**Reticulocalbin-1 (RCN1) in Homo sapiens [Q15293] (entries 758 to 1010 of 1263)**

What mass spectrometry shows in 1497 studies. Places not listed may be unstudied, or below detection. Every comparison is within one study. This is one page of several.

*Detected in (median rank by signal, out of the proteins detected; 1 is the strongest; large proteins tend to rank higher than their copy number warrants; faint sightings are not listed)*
prostate tumor orthograft (Homo sapiens with Mus musculus): no. 1500 of 3000 (1 study)
pheochromocytoma cells: no. 1600 of 3600 (1 study)
blastocyst: no. 2100 of 5800 (1 study)
tumor interstitial fluid: no. 1300 of 2200 (1 study)
OCI-AML2 cells: no. 2000 of 5200 (2 studies, 1600 to 2400)
RD cells (Homo sapiens with Enterovirus A71): no. 1400 of 2600 (1 study)
adrenal medulla: no. 1400 of 2400 (1 study)
iPSC-derived macrophages: no. 1900 of 4500 (4 studies, 870 to 3200)
type 2 skeletal muscle fibers: no. 1200 of 1900 (1 study)
CHME3 cells: no. 1700 of 3800 (1 study)
white matter: no. 2000 of 5200 (2 studies, 1200 to 2800)
epidermis: no. 1300 of 2200 (2 studies, 1200 to 1500)
meninges: no. 1600 of 3100 (1 study)
thyroid: no. 1200 of 1900 (3 studies, 870 to 1300)
thrombus: no. 1400 of 2300 (1 study)
Jurkat cells: no. 2300 of 6500 (13 studies, middle half 1700 to 3200)
urothelial cells: no. 2500 of 7500 (1 study)
urothelial cells (Homo sapiens with BK polyomavirus): no. 2500 of 7500 (1 study)
right atrial appendage: no. 1800 of 3900 (1 study)
soleus muscle: no. 2000 of 4700 (2 studies, 1400 to 2600)
P12-ICHIKAWA cells: no. 1700 of 3300 (1 study)
vertebra bone marrow: no. 2200 of 5400 (1 study)
CCRF-CEM cells: no. 1800 of 3600 (1 study)
monocytes: no. 1600 of 3000 (3 studies, 1600 to 2100)
skull: no. 2000 of 4200 (2 studies, 1600 to 2300)
trophectoderm-like cells: no. 2800 of 8600 (1 study)
OE19 cells: no. 1700 of 3200 (1 study)
olfactory bulb: no. 1700 of 3000 (2 studies, 1300 to 2100)
temporal lobe: no. 1900 of 3800 (1 study)
TEX cells: no. 2600 of 6800 (1 study)
KM12L4a cells: no. 2300 of 5600 (1 study)
medulla oblongata: no. 1700 of 2900 (1 study)
tonsil: no. 2300 of 5000 (1 study)
blood platelets: no. 2100 of 4100 (1 study)
CD4+CCR6+ T cells: no. 2300 of 5000 (1 study)
VM-Cub-1 cells: no. 1600 of 2400 (1 study)
KARPAS-45 cells: no. 1900 of 3400 (1 study)
monocytes (Homo sapiens with Zika virus): no. 1800 of 2800 (1 study)
kidney cortex: no. 2300 of 4600 (2 studies, 1400 to 3200)
HSB-2 cells: no. 1900 of 3300 (1 study)
HMEC-1 cells: no. 2000 of 3300 (1 study)
right ventricle myocardium: no. 1700 of 2600 (1 study)
myocardium: no. 1800 of 2800 (1 study)
T cells: no. 2200 of 4100 (4 studies, 2000 to 3000)
interventricular septum: no. 2500 of 5400 (1 study)
esophageal epithelium: no. 1700 of 2500 (1 study)
OCI-AML3 cells: no. 2300 of 4300 (3 studies, 1600 to 2600)
K562 cells: no. 2800 of 6500 (16 studies, middle half 2200 to 3600)
Burkitt lymphoma tumor: no. 2400 of 4900 (1 study)
pelvis bone marrow: no. 2600 of 5500 (1 study)
skin-derived mast cells: no. 2300 of 4100 (1 study)
MUTZ-3 cells: no. 2300 of 4200 (1 study)
occipital cortex: no. 2300 of 3800 (1 study)
HL-60 cells: no. 2800 of 5600 (2 studies, 2200 to 3400)
EOL-1 cells: no. 2900 of 5900 (1 study)
HPB-ALL cells: no. 2200 of 3200 (1 study)
CD4+ T cells: no. 3300 of 7700 (2 studies, 2500 to 4100)
thymus: no. 2100 of 3100 (1 study)
Ramos cells: no. 2900 of 5500 (2 studies, 2800 to 3000)
iPSC-derived microglia: no. 2800 of 5000 (2 studies, 1700 to 3900)
SIG-M5 cells: no. 3100 of 5800 (1 study)
brainstem: no. 2600 of 4000 (1 study)
CD8+ CAR-T cells: no. 3300 of 6400 (1 study)
B cells: no. 2900 of 4900 (2 studies, 1400 to 4500)
NCI-H660 cells: no. 4300 of 9500 (1 study)
PL-21 cells: no. 3300 of 5700 (1 study)
CD4+ CAR-T cells: no. 3200 of 5100 (1 study)
bronchoalveolar lavage fluid: no. 3100 of 4600 (1 study)
memory T cells: no. 3600 of 5500 (1 study)

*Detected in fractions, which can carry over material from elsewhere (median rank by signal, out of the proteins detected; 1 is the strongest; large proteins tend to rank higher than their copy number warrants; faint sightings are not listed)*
HEK293T cells, SEC61b-positive ER membrane vesicles: no. 13 of 1700 (1 study)
LS1034 cells, culture medium: no. 37 of 5700 (1 study)
HEK293T cells, REEP5-positive ER membrane vesicles: no. 69 of 3700 (1 study)
ARPE-19 cells, early endosomes: no. 72 of 2600 (1 study)
fibroblasts, mitochondria-enriched membranes: no. 86 of 3100 (1 study)
glioblastoma cells, mitochondria-associated membranes: no. 140 of 7500 (1 study)
cancer-associated fibroblasts, culture medium: no. 78 of 2300 (2 studies, 73 to 84)
IMR-5 cells, plasma membrane: no. 120 of 4500 (1 study)
colorectal cancer cell lines, culture medium: no. 110 of 4100 (1 study)
ARPE-19 cells, late endosomes: no. 89 of 2400 (1 study)
SH-SY5Y cells, plasma membrane: no. 130 of 4600 (1 study)
NLF cells, plasma membrane: no. 140 of 4300 (1 study)
HEK293F cells, microsomes: no. 130 of 3500 (1 study)
placenta, culture medium: no. 48 of 360 (1 study)
mesenchymal stromal cells, extracellular vesicles: no. 120 of 2200 (1 study)
retinal pigment epithelium, mitochondria-enriched fraction: no. 170 of 4100 (1 study)
NB-EBC1 cells, plasma membrane: no. 190 of 5000 (1 study)
pancreatic stellate cells, culture medium: no. 130 of 2100 (1 study)
mesenchymal stem cells, culture medium: no. 91 of 950 (1 study)
umbilical vein endothelial cells, mitochondria: no. 160 of 2900 (1 study)
bone marrow mesenchymal stromal cells, culture medium: no. 130 of 1900 (1 study)
fibroblasts, mitochondria: no. 150 of 2300 (1 study)
myotubes, culture medium: no. 160 of 2500 (1 study)
endothelial cell-pericyte junctions, cell-cell junctions: no. 80 of 630 (1 study)
dermal fibroblasts, culture medium: no. 120 of 1500 (2 studies, 100 to 150)
pancreatic ductal adenocarcinoma cells, secretome: no. 180 of 3100 (1 study)
HD-MB03 cells, nucleus: no. 150 of 2200 (1 study)
SK-N-AS cells, plasma membrane: no. 220 of 4400 (1 study)
HCT116 cells, membranes: no. 210 of 3800 (1 study)
adipocytes, culture medium: no. 140 of 1600 (1 study)
trophectoderm stem cells, cell surface: no. 110 of 1000 (1 study)
LAPC-4 cells, extracellular vesicles: no. 270 of 5600 (1 study)
IMR-90 cells, soluble fraction: no. 300 of 7100 (1 study)
BEAS-2B cells, cytoplasm: no. 220 of 3800 (1 study)
SW480 cells, culture medium: no. 220 of 3700 (2 studies, 140 to 310)
Kelly cells, plasma membrane: no. 220 of 3400 (1 study)
blood plasma, depleted of abundant proteins: no. 180 of 2200 (4 studies, 53 to 550)
adipose-derived mesenchymal stromal cells, culture medium: no. 120 of 870 (4 studies, 84 to 200)
U2OS cells, mitochondria: no. 180 of 2100 (1 study)
foreskin fibroblasts, cytoplasm: no. 310 of 5900 (1 study)
umbilical vein endothelial cells, mitochondria (Homo sapiens with Acinetobacter baumannii): no. 200 of 2600 (1 study)
HEK293T cells, microsomes: no. 320 of 6400 (1 study)
HT-1197 cells, amyloid fraction: no. 160 of 1500 (1 study)
BxPC-3 cells, culture medium: no. 210 of 2600 (1 study)
pancreatic cancer cell lines, cell surface: no. 250 of 3600 (1 study)
adipocytes, mitochondria: no. 190 of 2000 (1 study)
neuroblastoma xenograft, plasma membrane: no. 280 of 4300 (1 study)
U2OS cells, mitochondrial membranes: no. 260 of 3600 (1 study)
stem cells from human exfoliated deciduous teeth, culture medium: no. 200 of 2100 (1 study)
fibroblasts, organelles: no. 360 of 6700 (1 study)
HEK293 cells, mitochondria: no. 250 of 3100 (6 studies, 190 to 460)
A549 cells, early endosomes (Homo sapiens with Influenza A virus): no. 380 of 7400 (1 study)
HEK293 cells, culture medium: no. 170 of 1300 (1 study)
fibroblasts, organelles (Homo sapiens with Murine respirovirus): no. 390 of 6700 (1 study)
ASC52telo cells, extracellular vesicles: no. 290 of 3700 (1 study)
PC-3 cells, membranes: no. 330 of 4600 (1 study)
blood serum, depleted of abundant proteins: no. 150 of 870 (3 studies, 120 to 200)
pancreatic cancer cell lines, culture medium: no. 320 of 4100 (1 study)
iPSC-derived astrocytes, culture medium: no. 280 of 3100 (1 study)
MDA-MB-231 cells, extracellular vesicles: no. 220 of 1900 (3 studies, 150 to 380)
blood vessel organoids, secretome: no. 120 of 510 (1 study)
aorta, anion exchange early peak: no. 180 of 1200 (1 study)
vascular smooth muscle cells, extracellular vesicles: no. 330 of 3900 (1 study)
blood, depleted of abundant proteins: no. 180 of 1100 (1 study)
bone marrow mesenchymal stem cells, culture medium: no. 160 of 870 (1 study)
dental pulp stem cells, culture medium: no. 260 of 2300 (1 study)
MIA PaCa-2 cells, soluble fraction: no. 250 of 2000 (1 study)
U2OS cells, mitochondria-enriched membranes: no. 350 of 3900 (1 study)
liver, microsomes: no. 350 of 3800 (1 study)
3D bone model, culture medium: no. 270 of 2300 (1 study)
colorectal cancer organoids, culture medium: no. 360 of 3700 (1 study)
HEK293 cells, soluble fraction: no. 390 of 4300 (1 study)
brain microvascular endothelial cells, culture medium: no. 250 of 1700 (1 study)
breast, extracellular matrix: no. 140 of 540 (1 study)
HEK293T cells, lysosomes: no. 320 of 2700 (1 study)
MCF10A cells, extracellular vesicles: no. 170 of 740 (2 studies, 93 to 240)
MDA-MB-231 cells, membranes: no. 400 of 4300 (1 study)
iPSC-derived cardiomyocytes, culture medium: no. 250 of 1500 (1 study)
glioblastoma cells, culture medium: no. 300 of 2300 (2 studies, 260 to 350)
H1650 cells, culture medium: no. 180 of 730 (1 study)
SH-SY5Y cells, extracellular neuromelanin-like granules: no. 280 of 1900 (1 study)
A549 cells, late endosomes (Homo sapiens with Influenza A virus): no. 550 of 7200 (1 study)
lung cancer cell lines, culture medium: no. 420 of 4100 (1 study)
HUVEC, culture medium: no. 370 of 3100 (1 study)
SUM159PT cells, lipid droplets: no. 160 of 620 (1 study)
MDA-MB-231 cells, cytosol: no. 430 of 4200 (1 study)
IMR-90 cells, lysosomes: no. 240 of 1300 (1 study)
fibroblasts, nucleus: no. 540 of 6600 (1 study)
HCT116 cells, cytoplasm: no. 370 of 3000 (2 studies, 250 to 490)
trophectoderm stem cells, nanovesicles: no. 310 of 2100 (1 study)
fetal cortex cerebroids, cellular CHAPS-soluble fraction: no. 350 of 2700 (1 study)
trophectoderm stem cells, extracellular vesicles: no. 330 of 2300 (1 study)
myeloma plasma cells, cell surface: no. 320 of 2000 (1 study)
pancreatic cancer cells, culture medium: no. 260 of 1300 (1 study)
ascites, extracellular vesicles: no. 380 of 2900 (1 study)
fibroblasts, nucleus (Homo sapiens with Murine respirovirus): no. 580 of 6600 (1 study)
THP-1 macrophages, lipid droplets: no. 280 of 1600 (1 study)
virions (Human betaherpesvirus 5 with Homo sapiens): no. 380 of 2800 (1 study)
pancreatic cancer stem cells, culture medium: no. 280 of 1400 (1 study)
kidney organoids, cellular fraction: no. 480 of 4100 (1 study)
HS-5 cells, culture medium: no. 330 of 1900 (1 study)
PANC-1 cells, culture medium: no. 410 of 2800 (1 study)
fibroblasts, culture medium: no. 280 of 1300 (1 study)
BJ fibroblasts, protein aggregates: no. 300 of 1500 (1 study)
MDA-MB-231 cells, culture medium: no. 390 of 2500 (2 studies, 340 to 440)
adipose-derived stem cells, culture medium: no. 200 of 700 (1 study)
retina, lysis buffer extract: no. 520 of 4400 (1 study)
LoVo cells, culture medium: no. 360 of 2100 (1 study)
Caco-2 cells, culture medium: no. 390 of 2200 (1 study)
COLO 205 cells, culture medium: no. 390 of 2200 (1 study)
N/TERT keratinocytes, cell surface: no. 450 of 2800 (1 study)
BV-173 cells, cell surface: no. 420 of 2500 (1 study)
SUIT-2 cells, culture medium: no. 370 of 1900 (1 study)
HNSCC cell lines, culture medium: no. 480 of 3000 (1 study)
SK-N-BE(2)-C cells, plasma membrane: no. 610 of 4900 (1 study)
MIA PaCa-2 cells, culture medium: no. 460 of 2500 (3 studies, 310 to 630)
stomach, ultrafiltrate below 10 kDa: no. 390 of 1700 (1 study)
appendix, lysosome-enriched fraction: no. 440 of 2100 (1 study)
TOM-1 cells, cell surface: no. 460 of 2300 (1 study)
HEK293F cells, cytoplasm: no. 740 of 5700 (1 study)
nasal epithelial cells, mucus: no. 610 of 4000 (1 study)
WI-26 fibroblasts, culture medium: no. 440 of 2000 (1 study)
HBEC34-KT cells, culture medium: no. 370 of 1400 (1 study)
HEK293 cells, exported nanoparticle-condensate complexes: no. 510 of 2500 (1 study)
K562 cells, mitochondria soluble fraction: no. 480 of 2200 (1 study)
DOK cells, migrasomes: no. 480 of 2300 (1 study)
HEK293T cells, mitochondria: no. 540 of 2800 (2 studies, 520 to 550)
KM12L4a cells, culture medium: no. 550 of 2700 (1 study)
BEAS-2B cells, nucleus: no. 630 of 3600 (1 study)
HEK293T cells, extracellular vesicles: no. 610 of 3400 (2 studies, 470 to 750)
NCCIT cells, membranes: no. 620 of 3400 (1 study)
RPE1 cells, DNA-protein cross-links: no. 510 of 2200 (1 study)
HCT116 cells, culture medium: no. 540 of 2500 (1 study)
Ewing sarcoma xenograft tumors, plasma membrane (Homo sapiens with Mus musculus): no. 470 of 1800 (1 study)
HEK293 cells, nucleoplasm: no. 700 of 4000 (1 study)
iPSC-derived astrocytes, extracellular vesicles (Homo sapiens with JC polyomavirus): no. 660 of 3600 (1 study)
engineered vascular tissue, soluble extract: no. 1000 of 8100 (1 study)
lung, soluble fraction: no. 540 of 2300 (1 study)
HPDE cells, culture medium: no. 500 of 2000 (1 study)
HAP1 cells, mitochondria: no. 610 of 2700 (1 study)
SUP-B15 cells, cell surface: no. 570 of 2300 (1 study)
RKO cells, culture medium: no. 560 of 2200 (1 study)
bronchial epithelial cells, mucus: no. 760 of 4000 (1 study)
retina, RIPA buffer extract: no. 820 of 4600 (1 study)
fetal cortex cerebroids, soluble ECM fraction: no. 650 of 2800 (1 study)
SEM cells, cell surface: no. 600 of 2400 (1 study)
hippocampus, RIPA buffer extract: no. 800 of 4200 (1 study)
SiHa cells, cytoplasm: no. 600 of 2200 (1 study)
kidney organoids, extracellular matrix: no. 770 of 3500 (1 study)
SH-SY5Y cells, cell surface: no. 630 of 2300 (1 study)
cerebral cortex, microvessels: no. 1100 of 6100 (1 study)
HCT116 cells, mitochondria: no. 720 of 2700 (1 study)
MDA-MB-468 cells, culture medium: no. 690 of 2400 (1 study)
rhabdomyosarcoma cells, membranes: no. 950 of 4500 (1 study)
Man-13 embryonic stem cells, culture medium: no. 680 of 2300 (1 study)
liver, low-speed pellet: no. 860 of 3600 (1 study)
cerebral cortex, synaptoneurosomes: no. 1100 of 5400 (1 study)
hippocampus, lysis buffer extract: no. 950 of 4300 (1 study)
H1299 cells, nuclear inclusions: no. 860 of 3300 (1 study)
iPSC-derived astrocytes, extracellular vesicles: no. 900 of 3600 (1 study)
Huh7 cells, cytoplasm: no. 1200 of 5700 (1 study)
U2OS cells, nucleus: no. 890 of 3100 (1 study)
K562 cells, mitochondria: no. 930 of 3100 (1 study)
HEK293 cells, cytosol: no. 990 of 3500 (1 study)
spinal cord, synaptoneurosomes: no. 1300 of 5500 (1 study)
16HBE14o- cells, microvesicles: no. 1100 of 3800 (1 study)
fibroblasts, cytosol (Homo sapiens with Murine respirovirus): no. 1400 of 5900 (1 study)
naive pluripotent stem cells, chromatin: no. 1400 of 5600 (1 study)
fibroblasts, cytosol: no. 1500 of 6100 (1 study)
MDA-MB-231 cells, nucleus: no. 1400 of 4600 (1 study)
metastatic melanoma tissue, extracellular vesicles: no. 1800 of 6000 (1 study)
engineered vascular tissue, ECM-enriched extract (guanidine): no. 2200 of 7800 (1 study)

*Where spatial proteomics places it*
endoplasmic reticulum: U2OS cells, Flp-In 293 cells, MRC-5 cells, fibroblasts, HFFF2 cells, liver, HEK293 cells, SGBS adipocytes, THP-1 cells, iNeurons, CFBE41o- cells, A549 cells

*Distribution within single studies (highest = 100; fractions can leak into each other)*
urinary tract cancer cells 100, endometrium cancer cell lines 93, thyroid cancer cells 91, kidney cancer cell lines 89, down to haematopoietic and lymphoid cancer cell lines 19
HBMEC/ciB cells crude membranes 100, hCMEC/D3 cells crude membranes 74, HBMEC/ciB cells plasma membrane 68, hCMEC/D3 cells plasma membrane 44
HCC1569 cells 100, BT-549 cells 72, HCC1187 cells 66, HCC1937 cells 59, down to MCF7 cells 19
SUM149PT cells 100, BT-20 cells 89, MDA-MB-157 cells 69, T47D cells 65, down to MCF7 cells 22
MDA-MB-468 cells 100, HCC1937 cells 82, MDA-MB-231 cells 81, SUM185PE cells 64, down to MDA-MB-453 cells 40
neural progenitor cells 100, cortical neurons 35, induced pluripotent stem cells 27
hepatic stellate cells 100, hepatocytes 69, liver sinusoidal endothelial cells 39, Kupffer cells 25
foreskin fibroblasts 100, embryoid bodies 56, induced pluripotent stem cells 27
induced pluripotent stem cells 100, RKO cells 94, HT-29 cells 43
foreskin fibroblasts 100, embryoid bodies 67, embryonic stem cells 47
A-498 cells 100, ECRF24 cells 84, Caki-1 cells 65, ACHN cells 52, down to Caki-2 cells 35